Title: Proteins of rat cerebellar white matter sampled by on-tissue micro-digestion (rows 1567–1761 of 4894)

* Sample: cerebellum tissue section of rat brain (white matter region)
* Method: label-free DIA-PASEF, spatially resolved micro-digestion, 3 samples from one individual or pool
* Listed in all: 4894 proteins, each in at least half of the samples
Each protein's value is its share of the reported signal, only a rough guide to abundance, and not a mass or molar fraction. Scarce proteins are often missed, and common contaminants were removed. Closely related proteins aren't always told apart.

{"Rank": 1567, "Gene name": "Ccdc6", "Accession": "D4AEK9", "Abundance (ppm)": 61}
{"Rank": 1568, "Gene name": "Bax", "Accession": "Q63690", "Abundance (ppm)": 61}
{"Rank": 1569, "Gene name": "Pdk2", "Accession": "Q64536", "Abundance (ppm)": 61}
{"Rank": 1570, "Gene name": "Rpl6", "Accession": "P21533", "Abundance (ppm)": 61}
{"Rank": 1571, "Gene name": "Gfus", "Accession": "A6HS39", "Abundance (ppm)": 61}
{"Rank": 1572, "Gene name": "Rab23", "Accession": "A6IN92", "Abundance (ppm)": 61}
{"Rank": 1573, "Gene name": "Hmgcs1", "Accession": "P17425", "Abundance (ppm)": 61}
{"Rank": 1574, "Gene name": "Ttc9", "Accession": "A6JDN6", "Abundance (ppm)": 61}
{"Rank": 1575, "Gene name": "Agpat1", "Accession": "A6KTH1", "Abundance (ppm)": 61}
{"Rank": 1576, "Gene name": "Rbbp9", "Accession": "O88350", "Abundance (ppm)": 61}
{"Rank": 1577, "Gene name": "Cbln3", "Accession": "A6KH60", "Abundance (ppm)": 61}
{"Rank": 1578, "Gene name": "Itih3", "Accession": "Q63416", "Abundance (ppm)": 61}
{"Rank": 1579, "Gene name": "Tsg101", "Accession": "Q6IRE4", "Abundance (ppm)": 61}
{"Rank": 1580, "Gene name": "Sparc", "Accession": "P16975", "Abundance (ppm)": 61}
{"Rank": 1581, "Gene name": "Rpl4", "Accession": "P50878", "Abundance (ppm)": 61}
{"Rank": 1582, "Gene name": "Acsl1", "Accession": "P18163", "Abundance (ppm)": 61}
{"Rank": 1583, "Gene name": "Selenom", "Accession": "A0A0G2JZZ4", "Abundance (ppm)": 61}
{"Rank": 1584, "Gene name": "Atg9a", "Accession": "Q5FWU3", "Abundance (ppm)": 61}
{"Rank": 1585, "Gene name": "Arl8a", "Accession": "A6ICE2", "Abundance (ppm)": 60}
{"Rank": 1586, "Gene name": "Hycc2", "Accession": "A0A8I5ZT89", "Abundance (ppm)": 60}
{"Rank": 1587, "Gene name": "Lysmd2", "Accession": "A0A8J8XSR6", "Abundance (ppm)": 60}
{"Rank": 1588, "Gene name": "Syne1", "Accession": "A0A5P8DHK4", "Abundance (ppm)": 60}
{"Rank": 1589, "Gene name": "Ak3", "Accession": "P29411", "Abundance (ppm)": 60}
{"Rank": 1590, "Gene name": "Myl9", "Accession": "Q64122", "Abundance (ppm)": 60}
{"Rank": 1591, "Gene name": "Stx4", "Accession": "Q08850", "Abundance (ppm)": 60}
{"Rank": 1592, "Gene name": "Rps11", "Accession": "P62282", "Abundance (ppm)": 60}
{"Rank": 1593, "Gene name": "Ppm1h", "Accession": "Q5M821", "Abundance (ppm)": 60}
{"Rank": 1594, "Gene name": "Psme1", "Accession": "Q63797", "Abundance (ppm)": 60}
{"Rank": 1595, "Gene name": "Ube3a", "Accession": "F1M7B8", "Abundance (ppm)": 60}
{"Rank": 1596, "Gene name": "Csnk2a2", "Accession": "B4F7A9", "Abundance (ppm)": 60}
{"Rank": 1597, "Gene name": "Kctd12", "Accession": "A0A8I5Y7I2", "Abundance (ppm)": 60}
{"Rank": 1598, "Gene name": "Blvrb", "Accession": "A6J9C6", "Abundance (ppm)": 60}
{"Rank": 1599, "Gene name": "Rars1", "Accession": "P40329", "Abundance (ppm)": 60}
{"Rank": 1600, "Gene name": "Gprin1", "Accession": "A0A8I6AJM0", "Abundance (ppm)": 60}
{"Rank": 1601, "Gene name": "Rdh11", "Accession": "A0A8I6G5Z7", "Abundance (ppm)": 60}
{"Rank": 1602, "Gene name": "Uqcrh", "Accession": "Q5M9I5", "Abundance (ppm)": 60}
{"Rank": 1603, "Gene name": "Pabpc4", "Accession": "A0A8I6ACF6", "Abundance (ppm)": 60}
{"Rank": 1604, "Gene name": "Ppp1r14a", "Accession": "Q99MC0", "Abundance (ppm)": 59}
{"Rank": 1605, "Gene name": "Bag5", "Accession": "Q5QJC9", "Abundance (ppm)": 59}
{"Rank": 1606, "Gene name": "Armc10", "Accession": "B1WBW4", "Abundance (ppm)": 59}
{"Rank": 1607, "Gene name": "Arhgef33", "Accession": "A0A8I5ZT03", "Abundance (ppm)": 59}
{"Rank": 1608, "Gene name": "Pfkl", "Accession": "P30835", "Abundance (ppm)": 59}
{"Rank": 1609, "Gene name": "Snrpa1", "Accession": "A0A8I6A4V4", "Abundance (ppm)": 59}
{"Rank": 1610, "Gene name": "Snrnp200", "Accession": "F1LNJ2", "Abundance (ppm)": 59}
{"Rank": 1611, "Gene name": "Huwe1", "Accession": "P51593", "Abundance (ppm)": 59}
{"Rank": 1612, "Gene name": "Bcas3", "Accession": "A0A8I6A420", "Abundance (ppm)": 59}
{"Rank": 1613, "Gene name": "Dip2a", "Accession": "F1LZ43", "Abundance (ppm)": 59}
{"Rank": 1614, "Gene name": "Ahcyl2", "Accession": "A6IEE7", "Abundance (ppm)": 59}
{"Rank": 1615, "Gene name": "Ugt8", "Accession": "Q09426", "Abundance (ppm)": 59}
{"Rank": 1616, "Gene name": "Faf2", "Accession": "Q5BK32", "Abundance (ppm)": 59}
{"Rank": 1617, "Gene name": "Csad", "Accession": "Q64611", "Abundance (ppm)": 59}
{"Rank": 1618, "Gene name": "Plaa", "Accession": "P54319", "Abundance (ppm)": 59}
{"Rank": 1619, "Gene name": "Erp44", "Accession": "A6KJF6", "Abundance (ppm)": 59}
{"Rank": 1620, "Gene name": "Pfdn4", "Accession": "A6JXS7", "Abundance (ppm)": 59}
{"Rank": 1621, "Gene name": "Snx3", "Accession": "Q5U211", "Abundance (ppm)": 59}
{"Rank": 1622, "Gene name": "Trmt112", "Accession": "B2RYS9", "Abundance (ppm)": 59}
{"Rank": 1623, "Gene name": "Sntb1", "Accession": "A6HRH8", "Abundance (ppm)": 59}
{"Rank": 1624, "Gene name": "Galk1", "Accession": "A0A8I6ARU6", "Abundance (ppm)": 58}
{"Rank": 1625, "Gene name": "Gpd1l", "Accession": "D3ZAP9", "Abundance (ppm)": 58}
{"Rank": 1626, "Gene name": "Ssb", "Accession": "P38656", "Abundance (ppm)": 58}
{"Rank": 1627, "Gene name": "U2af1", "Accession": "A0A8I5ZV21", "Abundance (ppm)": 58}
{"Rank": 1628, "Gene name": "Nfu1", "Accession": "A6IAZ7", "Abundance (ppm)": 58}
{"Rank": 1629, "Gene name": "Atox1", "Accession": "Q9WUC4", "Abundance (ppm)": 58}
{"Rank": 1630, "Gene name": "Agpat3", "Accession": "A6JK33", "Abundance (ppm)": 58}
{"Rank": 1631, "Gene name": "Ankmy2", "Accession": "A0A0G2K8N6", "Abundance (ppm)": 58}
{"Rank": 1632, "Gene name": "Lmnb2", "Accession": "D3ZLC1", "Abundance (ppm)": 58}
{"Rank": 1633, "Gene name": "Guk1", "Accession": "A6HEY0", "Abundance (ppm)": 58}
{"Rank": 1634, "Gene name": "Atp2b4", "Accession": "Q64542", "Abundance (ppm)": 58}
{"Rank": 1635, "Gene name": "Rpl17", "Accession": "P24049", "Abundance (ppm)": 58}
{"Rank": 1636, "Gene name": "Osbp", "Accession": "D4A9D8", "Abundance (ppm)": 58}
{"Rank": 1637, "Gene name": "Prune1", "Accession": "Q6AYG3", "Abundance (ppm)": 58}
{"Rank": 1638, "Gene name": "Snx18", "Accession": "A6I5R6", "Abundance (ppm)": 58}
{"Rank": 1639, "Gene name": "Fbl", "Accession": "P22509", "Abundance (ppm)": 58}
{"Rank": 1640, "Gene name": "Gad2", "Accession": "Q05683", "Abundance (ppm)": 58}
{"Rank": 1641, "Gene name": "Czib", "Accession": "Q498R7", "Abundance (ppm)": 58}
{"Rank": 1642, "Gene name": "Gsk3a", "Accession": "P18265", "Abundance (ppm)": 58}
{"Rank": 1643, "Gene name": "Cirbp", "Accession": "P60825", "Abundance (ppm)": 58}
{"Rank": 1644, "Gene name": "Tmem163", "Accession": "A9CMA6", "Abundance (ppm)": 58}
{"Rank": 1645, "Gene name": "Lrp1", "Accession": "G3V928", "Abundance (ppm)": 58}
{"Rank": 1646, "Gene name": "Ppp1r12a", "Accession": "Q10728", "Abundance (ppm)": 58}
{"Rank": 1647, "Gene name": "Stk24", "Accession": "B0LT89", "Abundance (ppm)": 58}
{"Rank": 1648, "Gene name": "Usp9x", "Accession": "A0A0G2K2C7", "Abundance (ppm)": 58}
{"Rank": 1649, "Gene name": "Cacna2d1", "Accession": "P54290", "Abundance (ppm)": 58}
{"Rank": 1650, "Gene name": "Gjc2", "Accession": "Q80XF7", "Abundance (ppm)": 58}
{"Rank": 1651, "Gene name": "Psma2", "Accession": "P17220", "Abundance (ppm)": 57}
{"Rank": 1652, "Gene name": "Ezr", "Accession": "P31977", "Abundance (ppm)": 57}
{"Rank": 1653, "Gene name": "Hdac1", "Accession": "Q4QQW4", "Abundance (ppm)": 57}
{"Rank": 1654, "Gene name": "Lzic", "Accession": "Q5PQN7", "Abundance (ppm)": 57}
{"Rank": 1655, "Gene name": "Atad3a", "Accession": "Q3KRE0", "Abundance (ppm)": 57}
{"Rank": 1656, "Gene name": "Wipi2", "Accession": "Q6AY57", "Abundance (ppm)": 57}
{"Rank": 1657, "Gene name": "Rps15a-ps3", "Accession": "A0A0G2K2F6", "Abundance (ppm)": 57}
{"Rank": 1658, "Gene name": "Msrb2", "Accession": "Q4FZX5", "Abundance (ppm)": 57}
{"Rank": 1659, "Gene name": "Tsn", "Accession": "A0A8J8YNL9", "Abundance (ppm)": 57}
{"Rank": 1660, "Gene name": "Kcna6", "Accession": "P17659", "Abundance (ppm)": 57}
{"Rank": 1661, "Gene name": "Ilf3", "Accession": "Q9JIL3", "Abundance (ppm)": 57}
{"Rank": 1662, "Gene name": "Sdhc", "Accession": "A0A8I5Y7P2", "Abundance (ppm)": 57}
{"Rank": 1663, "Gene name": "Ptprd", "Accession": "A0A8I6AEM0", "Abundance (ppm)": 57}
{"Rank": 1664, "Gene name": "Dnpep", "Accession": "A0A8I6A8L3", "Abundance (ppm)": 57}
{"Rank": 1665, "Gene name": "Rpl10", "Accession": "Q6PDV7", "Abundance (ppm)": 57}
{"Rank": 1666, "Gene name": "Prkar2b", "Accession": "P12369", "Abundance (ppm)": 57}
{"Rank": 1667, "Gene name": "Nova2", "Accession": "F1M4H5", "Abundance (ppm)": 57}
{"Rank": 1668, "Gene name": "Eps8l2", "Accession": "A0A8I5XWE3", "Abundance (ppm)": 57}
{"Rank": 1669, "Gene name": "Atxn2", "Accession": "A0A8I6ATU9", "Abundance (ppm)": 56}
{"Rank": 1670, "Gene name": "Pgp", "Accession": "D3ZDK7", "Abundance (ppm)": 56}
{"Rank": 1671, "Gene name": "Ensa", "Accession": "P60841", "Abundance (ppm)": 56}
{"Rank": 1672, "Gene name": "Gabbr2", "Accession": "O88871", "Abundance (ppm)": 56}
{"Rank": 1673, "Gene name": "Cdc42ep2", "Accession": "Q5PQP4", "Abundance (ppm)": 56}
{"Rank": 1674, "Gene name": "Daam1", "Accession": "A0A8I6GM04", "Abundance (ppm)": 56}
{"Rank": 1675, "Gene name": "Ppfia2", "Accession": "A0A8I6AK94", "Abundance (ppm)": 56}
{"Rank": 1676, "Gene name": "Acads", "Accession": "P15651", "Abundance (ppm)": 56}
{"Rank": 1677, "Gene name": "Tmcc2", "Accession": "A6IC49", "Abundance (ppm)": 56}
{"Rank": 1678, "Gene name": "Acyp1", "Accession": "A0A0G2K899", "Abundance (ppm)": 56}
{"Rank": 1679, "Gene name": "Plg", "Accession": "Q01177", "Abundance (ppm)": 56}
{"Rank": 1680, "Gene name": "Ruvbl2", "Accession": "A0A8I6AAZ0", "Abundance (ppm)": 56}
{"Rank": 1681, "Gene name": "Ubr4", "Accession": "Q2TL32", "Abundance (ppm)": 56}
{"Rank": 1682, "Gene name": "Nln", "Accession": "P42676", "Abundance (ppm)": 56}
{"Rank": 1683, "Gene name": "Luzp1", "Accession": "Q9ESV1", "Abundance (ppm)": 56}
{"Rank": 1684, "Gene name": "Nfs1", "Accession": "Q99P39", "Abundance (ppm)": 56}
{"Rank": 1685, "Gene name": "Borcs5", "Accession": "B1H257", "Abundance (ppm)": 56}
{"Rank": 1686, "Gene name": "Lars1", "Accession": "Q5PPJ6", "Abundance (ppm)": 56}
{"Rank": 1687, "Gene name": "Dnm2", "Accession": "P39052", "Abundance (ppm)": 56}
{"Rank": 1688, "Gene name": "Stxbp6", "Accession": "A0A8I6A7D8", "Abundance (ppm)": 56}
{"Rank": 1689, "Gene name": "Comtd1", "Accession": "A0A8I6A9G9", "Abundance (ppm)": 56}
{"Rank": 1690, "Gene name": "Rpl8", "Accession": "P62919", "Abundance (ppm)": 56}
{"Rank": 1691, "Gene name": "Mtx1", "Accession": "A0A0G2JU49", "Abundance (ppm)": 56}
{"Rank": 1692, "Gene name": "Vps50", "Accession": "F1LSG8", "Abundance (ppm)": 56}
{"Rank": 1693, "Gene name": "Eftud2", "Accession": "F1LM66", "Abundance (ppm)": 56}
{"Rank": 1694, "Gene name": "Agrn", "Accession": "P25304", "Abundance (ppm)": 56}
{"Rank": 1695, "Gene name": "Plcb1", "Accession": "P10687", "Abundance (ppm)": 56}
{"Rank": 1696, "Gene name": "Mtch1", "Accession": "A0A1W2Q6G8", "Abundance (ppm)": 55}
{"Rank": 1697, "Gene name": "Ublcp1", "Accession": "Q5FWT7", "Abundance (ppm)": 55}
{"Rank": 1698, "Gene name": "Rnf214", "Accession": "A0A8I6AH44", "Abundance (ppm)": 55}
{"Rank": 1699, "Gene name": "Sh3gl3", "Accession": "O35180", "Abundance (ppm)": 55}
{"Rank": 1700, "Gene name": "Camkk2", "Accession": "O88831", "Abundance (ppm)": 55}
{"Rank": 1701, "Gene name": "Cadps2", "Accession": "A0A8I5Y244", "Abundance (ppm)": 55}
{"Rank": 1702, "Gene name": "Nptx1", "Accession": "P47971", "Abundance (ppm)": 55}
{"Rank": 1703, "Gene name": "Agk", "Accession": "A6IEW6", "Abundance (ppm)": 55}
{"Rank": 1704, "Gene name": "Ppp1r9a", "Accession": "O35867", "Abundance (ppm)": 55}
{"Rank": 1705, "Gene name": "Sh3gl1", "Accession": "O35964", "Abundance (ppm)": 55}
{"Rank": 1706, "Gene name": "Pls1", "Accession": "A0A0G2QC04", "Abundance (ppm)": 55}
{"Rank": 1707, "Gene name": "Dcx", "Accession": "Q9ESI7", "Abundance (ppm)": 55}
{"Rank": 1708, "Gene name": "Gart", "Accession": "A6JLG8", "Abundance (ppm)": 55}
{"Rank": 1709, "Gene name": "Pkia", "Accession": "P63249", "Abundance (ppm)": 55}
{"Rank": 1710, "Gene name": "Crtc1", "Accession": "Q157S1", "Abundance (ppm)": 55}
{"Rank": 1711, "Gene name": "Gria2", "Accession": "P19491", "Abundance (ppm)": 55}
{"Rank": 1712, "Gene name": "Pfas", "Accession": "D4AB17", "Abundance (ppm)": 54}
{"Rank": 1713, "Gene name": "Xpo1", "Accession": "Q80U96", "Abundance (ppm)": 54}
{"Rank": 1714, "Gene name": "Plxna4", "Accession": "D3ZES7", "Abundance (ppm)": 54}
{"Rank": 1715, "Gene name": "Zyx", "Accession": "A0A8I6AV84", "Abundance (ppm)": 54}
{"Rank": 1716, "Gene name": "Daam2", "Accession": "A0A0G2K988", "Abundance (ppm)": 54}
{"Rank": 1717, "Gene name": "Inpp5a", "Accession": "D3ZZX1", "Abundance (ppm)": 54}
{"Rank": 1718, "Gene name": "Hnrnpll", "Accession": "D4A3E1", "Abundance (ppm)": 54}
{"Rank": 1719, "Gene name": "Ankrd13d", "Accession": "A6HYX0", "Abundance (ppm)": 54}
{"Rank": 1720, "Gene name": "Paics", "Accession": "P51583", "Abundance (ppm)": 54}
{"Rank": 1721, "Gene name": "Dhtkd1", "Accession": "Q4KLP0", "Abundance (ppm)": 54}
{"Rank": 1722, "Gene name": "Rcn2", "Accession": "Q62703", "Abundance (ppm)": 54}
{"Rank": 1723, "Gene name": "Copb2", "Accession": "O35142", "Abundance (ppm)": 54}
{"Rank": 1724, "Gene name": "Eif4g2", "Accession": "A0A8I6A1T4", "Abundance (ppm)": 54}
{"Rank": 1725, "Gene name": "Aarsd1", "Accession": "Q5XI97", "Abundance (ppm)": 53}
{"Rank": 1726, "Gene name": "Mark2", "Accession": "O08679", "Abundance (ppm)": 53}
{"Rank": 1727, "Gene name": "Htra2", "Accession": "B0BNB9", "Abundance (ppm)": 53}
{"Rank": 1728, "Gene name": "Tmem33", "Accession": "Q9Z142", "Abundance (ppm)": 53}
{"Rank": 1729, "Gene name": "Clpp", "Accession": "A6KQT9", "Abundance (ppm)": 53}
{"Rank": 1730, "Gene name": "Cyp51a1", "Accession": "Q64654", "Abundance (ppm)": 53}
{"Rank": 1731, "Gene name": "Wdfy3", "Accession": "A0A0G2K9M4", "Abundance (ppm)": 53}
{"Rank": 1732, "Gene name": "Hsd17b8", "Accession": "Q6MGB5", "Abundance (ppm)": 53}
{"Rank": 1733, "Gene name": "Cops6", "Accession": "A6KSS5", "Abundance (ppm)": 53}
{"Rank": 1734, "Gene name": "Pacs2", "Accession": "D3ZJG4", "Abundance (ppm)": 53}
{"Rank": 1735, "Gene name": "Plcb3", "Accession": "Q99JE6", "Abundance (ppm)": 53}
{"Rank": 1736, "Gene name": "Dcps", "Accession": "Q8K4F7", "Abundance (ppm)": 53}
{"Rank": 1737, "Gene name": "Pcyox1l", "Accession": "B5DEI0", "Abundance (ppm)": 53}
{"Rank": 1738, "Gene name": "Fgf12", "Accession": "P61150", "Abundance (ppm)": 53}
{"Rank": 1739, "Gene name": "Slc6a5", "Accession": "P58295", "Abundance (ppm)": 53}
{"Rank": 1740, "Gene name": "Specc1", "Accession": "A0A0G2K5D7", "Abundance (ppm)": 53}
{"Rank": 1741, "Gene name": "Gpsm1", "Accession": "Q9R080", "Abundance (ppm)": 53}
{"Rank": 1742, "Gene name": "Abhd12", "Accession": "Q6AYT7", "Abundance (ppm)": 52}
{"Rank": 1743, "Gene name": "Trio", "Accession": "F1M0Z1", "Abundance (ppm)": 52}
{"Rank": 1744, "Gene name": "Abcf2", "Accession": "A0A096MIV5", "Abundance (ppm)": 52}
{"Rank": 1745, "Gene name": "Ppp1r2", "Accession": "P50411", "Abundance (ppm)": 52}
{"Rank": 1746, "Gene name": "Mtmr7", "Accession": "A0A0G2K1P1", "Abundance (ppm)": 52}
{"Rank": 1747, "Gene name": "Uchl5", "Accession": "A0A0G2K2A5", "Abundance (ppm)": 52}
{"Rank": 1748, "Gene name": "Timm9", "Accession": "Q9WV97", "Abundance (ppm)": 52}
{"Rank": 1749, "Gene name": "Paip1", "Accession": "A0A0G2JVP5", "Abundance (ppm)": 52}
{"Rank": 1750, "Gene name": "Slc8a1", "Accession": "Q01728", "Abundance (ppm)": 52}
{"Rank": 1751, "Gene name": "Chmp2b", "Accession": "A6K4X0", "Abundance (ppm)": 52}
{"Rank": 1752, "Gene name": "Gpcpd1", "Accession": "Q80VJ4", "Abundance (ppm)": 52}
{"Rank": 1753, "Gene name": "Qars1", "Accession": "Q66H61", "Abundance (ppm)": 52}
{"Rank": 1754, "Gene name": "Coro1b", "Accession": "O89046", "Abundance (ppm)": 52}
{"Rank": 1755, "Gene name": "Gpx4", "Accession": "P36970", "Abundance (ppm)": 52}
{"Rank": 1756, "Gene name": "Rtn4ip1", "Accession": "A6K6W3", "Abundance (ppm)": 52}
{"Rank": 1757, "Gene name": "Jup", "Accession": "Q6P0K8", "Abundance (ppm)": 52}
{"Rank": 1758, "Gene name": "Eif4g3", "Accession": "A0A8I6APR0", "Abundance (ppm)": 52}
{"Rank": 1759, "Gene name": "Safb", "Accession": "O88453", "Abundance (ppm)": 52}
{"Rank": 1760, "Gene name": "Tkfc", "Accession": "Q4KLZ6", "Abundance (ppm)": 52}
{"Rank": 1761, "Gene name": "Cplx2", "Accession": "P84087", "Abundance (ppm)": 52}